# Negative-ion lipid species in the canine cancer cell line Tyler2

This canine tumour cell line belongs to a panel of 31 lines that was screened for sensitivity to ferroptosis, an iron-dependent form of cell death caused by oxidation of polyunsaturated membrane phospholipids. To relate that sensitivity to membrane makeup, untreated cells cultured in serum-containing RPMI were harvested and counted, and lipids were extracted by a methyl-tert-butyl ether liquid-liquid method. The extracts were measured by reversed-phase LC-MS/MS in negative-ion mode.

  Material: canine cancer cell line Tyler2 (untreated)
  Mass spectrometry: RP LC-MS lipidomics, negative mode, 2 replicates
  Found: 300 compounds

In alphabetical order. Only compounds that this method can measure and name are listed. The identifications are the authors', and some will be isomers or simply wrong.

Arachidonic acid; CL 16:0_16:1_16:1_18:1 (tentative): detected in 1 of 2; CL 16:0_16:1_16:1_22:6 (tentative): detected in 1 of 2; CL 16:0_16:1_18:1_18:1; CL 16:1_16:1_16:1_18:1 (tentative); CL 16:1_16:1_18:1_18:1; CL 16:1_16:1_18:1_18:2; CL 16:1_16:1_18:1_18:4 (tentative); CL 16:1_16:1_18:1_20:4 (tentative); CL 16:1_16:1_18:1_22:4 (tentative); CL 16:1_18:1_18:1_18:1; CL 16:1_18:1_18:1_18:2; CL 16:1_18:1_18:2_18:2; CL 16:1_18:1_18:2_20:4: detected in 1 of 2; CL 18:1_18:1_18:1_18:1: detected in 1 of 2; CL 18:1_18:1_18:1_18:2; CL 18:1_18:1_18:2_18:2; CL 18:1_18:2_18:2_18:2: detected in 1 of 2; DHA; Eicosatrienoic acid; EPA; FA 16:1; FA 18:1; FA 18:2; FA 20:2.
LPC 16:0; LPC 16:1; LPC 18:0; LPC 18:1; LPC O-16:0; LPE 16:0; LPE 16:1; LPE 18:0; LPE 18:1; LPE 20:2; LPE 20:4; LPE 22:4; LPE 22:5; LPE 24:1: detected in 1 of 2; LPE O-18:1; LPE P-16:0; LPE P-20:0; LPG 16:0; LPG 18:1; LPG 22:6; LPI 18:0; LPI 18:1; LPI 20:3; LPI 20:4; LPS 18:1.
Palmitic acid; PC 14:0_16:0; PC 14:0_16:1; PC 14:1_20:4; PC 15:1_16:1; PC 15:1_18:2; PC 16:0_16:0; PC 16:0_16:1; PC 16:0_17:1; PC 16:0_18:0; PC 16:0_18:1; PC 16:0_18:3; PC 16:0_20:0; PC 16:0_20:3; PC 16:0_20:4; PC 16:0_20:5; PC 16:0_22:1; PC 16:0_22:6; PC 16:0_24:1; PC 16:1_16:1; PC 16:1_17:1; PC 16:1_18:1; PC 16:1_18:2; PC 16:1_18:3; PC 16:1_20:4.
PC 16:1_20:5; PC 16:1_22:6; PC 17:1_18:1; PC 17:1_20:2; PC 18:0_18:1; PC 18:0_18:3; PC 18:0_18:4; PC 18:0_20:4; PC 18:0_20:5; PC 18:0_22:3; PC 18:0_22:4; PC 18:0_22:5; PC 18:0_22:6; PC 18:1_18:1; PC 18:1_18:2; PC 18:1_19:0: detected in 1 of 2; PC 18:1_19:1; PC 18:1_20:1; PC 18:1_20:2; PC 18:1_20:4; PC 18:1_20:5; PC 18:1_22:1; PC 18:1_22:2; PC 18:1_22:4; PC 18:1_22:5.
PC 18:1_22:6; PC 18:1_24:0; PC 18:1_24:1; PC 18:1_24:2; PC 19:0_20:2: detected in 1 of 2; PC 20:1_20:3; PC O-16:0/14:0; PC O-16:0/16:0; PC O-16:0/16:1; PC O-16:0/20:4; PC O-16:0/22:1; PC O-16:1/18:1; PC O-18:0/16:0; PC O-18:0/18:1; PC O-18:0/20:4; PC O-18:0/22:1; PC O-18:0/22:4; PC O-18:1/16:0; PC O-18:1/16:1; PC O-18:1/20:4; PC O-20:0/16:0; PC O-22:0/16:0; PC P-16:0/20:4; PC P-16:1/18:1; PC P-16:1/20:4.
PC P-16:1/22:4: detected in 1 of 2; PC P-18:1/20:4; PE 14:0_16:0; PE 14:0_16:1; PE 14:0_20:4; PE 16:0/16:0; PE 16:0_16:1; PE 16:0_17:1; PE 16:0_18:0; PE 16:0_18:1; PE 16:0_18:3; PE 16:0_20:3; PE 16:0_20:4; PE 16:0_20:5; PE 16:0_22:6; PE 16:1_16:1; PE 16:1_17:1; PE 16:1_18:1; PE 16:1_18:2; PE 16:1_20:3; PE 16:1_20:4; PE 16:1_20:5; PE 16:1_22:5; PE 16:1_22:6; PE 17:0_20:3.
PE 17:0_20:4; PE 17:1_18:1; PE 18:0_18:1; PE 18:0_18:2; PE 18:0_20:1; PE 18:0_20:2; PE 18:0_20:4; PE 18:0_20:5; PE 18:0_22:4; PE 18:0_22:5; PE 18:0_22:6; PE 18:0_24:4; PE 18:0_24:5 (tentative); PE 18:1/18:1; PE 18:1_18:2; PE 18:1_19:0; PE 18:1_20:1; PE 18:1_20:2; PE 18:1_20:4; PE 18:1_20:5; PE 18:1_22:0; PE 18:1_22:1; PE 18:1_22:6; PE 18:1_24:0; PE 18:1_24:1.
PE 18:2_24:0; PE 18:2_24:1; PE 19:0_20:2; PE 20:0_20:4; PE 20:2_22:2: detected in 1 of 2; PE 20:4_22:0: detected in 1 of 2; PE 20:4_24:1; PE O-16:0/16:0; PE O-16:0/18:1; PE O-16:0/20:2; PE O-16:1/16:1; PE O-16:1/18:1; PE O-18:0/16:0; PE O-18:0/20:2; PE O-18:0/20:3; PE O-18:0/22:2; PE O-18:1/16:0; PE O-18:1/18:1; PE O-18:1/20:0; PE O-18:1/20:1; PE O-18:1/20:2; PE O-18:1/22:0; PE O-18:1/22:1; PE O-18:1/22:2; PE O-18:1/22:4.
PE O-20:1/16:0; PE O-20:1/22:4; PE O-22:1/20:4; PE P-16:0/17:1; PE P-16:0/18:3; PE P-16:0/20:4; PE P-16:0/20:5; PE P-16:0/22:4; PE P-16:1/20:4; PE P-18:0/17:1; PE P-18:0/19:1; PE P-18:0/20:4; PE P-18:0/20:5; PE P-18:0/22:5; PE P-18:1/16:1; PE P-18:1/18:1; PE P-18:1/18:2; PE P-18:1/20:2; PE P-18:1/20:4; PE P-18:1/20:5; PE P-18:1/22:2; PE P-18:1/22:4; PE P-18:1/22:5; PE P-18:1/22:6; PE P-20:0/20:4.
PE P-20:0/22:6; PE P-20:1/22:1; PE P-20:1/22:2; PE P-20:1/22:5; PE P-22:1/20:4: detected in 1 of 2; PG 14:0_18:1; PG 16:0_18:1; PG 16:0_22:6; PG 16:1_22:6; PG 18:1/18:1; PG 18:1_18:2; PG 18:1_22:5; PG 18:2_22:6; PG 20:3_22:6: detected in 1 of 2; PI 14:1_18:0; PI 16:0_18:1; PI 16:0_20:3; PI 16:0_20:4; PI 16:0_22:6; PI 16:0_24:4; PI 16:1_16:1; PI 16:1_18:1; PI 16:1_20:4; PI 17:0_20:4; PI 18:0_18:1.
PI 18:0_18:2; PI 18:0_20:4; PI 18:0_22:3; PI 18:0_22:4; PI 18:0_22:6; PI 18:1_18:1; PI 18:1_20:2; PI 18:1_20:3; PI 18:1_20:4; PI 18:1_20:5; PI 18:1_22:5; PI 18:1_22:6; PI O-18:1_20:4: detected in 1 of 2; PS 16:0_16:1; PS 16:0_18:0; PS 16:0_20:3; PS 16:0_20:4; PS 16:1_18:1; PS 16:1_19:1; PS 17:1_18:0; PS 18:0_18:1; PS 18:0_20:1; PS 18:0_20:2; PS 18:0_20:3; PS 18:0_22:4.
PS 18:0_24:6; PS 18:1_18:1; PS 18:1_18:2; PS 18:1_18:4; PS 18:1_19:1; PS 18:1_20:4; PS 18:1_22:0; PS 18:1_22:1; PS 18:1_24:1; PS 18:2_20:3; PS 19:1_20:4 (tentative); PS 20:1_20:2; PS 20:3_20:3; PS 20:3_20:4; PS 20:3_22:5; PS 20:3_22:6; PS 20:4_24:1; PS O-16:1_20:4: detected in 1 of 2; PS O-18:1_16:1; PS O-18:1_18:1; PS O-18:1_20:4; PS P-18:1_16:1; PS P-18:1_18:1; PS P-18:1_20:4; Stearic acid.

Glycerophospholipids dominate, with many diacyl, ether (O-) and plasmalogen (P-) forms of PE and PC alongside PI, PS, PG and lysophospholipids. Cardiolipins, markers of the inner mitochondrial membrane, carry mainly 16:1, 18:1 and 18:2 chains. Free polyunsaturated fatty acids such as arachidonic acid, EPA and DHA are also detected; some of these lipids may derive partly from the serum in the culture medium.